**metN, Methionine import ATP-binding protein MetN in Streptococcus pneumoniae**

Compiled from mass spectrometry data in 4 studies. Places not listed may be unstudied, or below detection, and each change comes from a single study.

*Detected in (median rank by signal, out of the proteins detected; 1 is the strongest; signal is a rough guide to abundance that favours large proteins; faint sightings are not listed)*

• cultured cells [#290 of 1100 (4 studies, 150 to 390)]

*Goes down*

• cultures of Streptococcus pneumoniae strain 4496 | RPMI with glucose vs serum | 3.1-fold (n=6)
• cultures of Streptococcus pneumoniae strain 4496 | RPMI with galactose vs serum | 2.6-fold (n=6)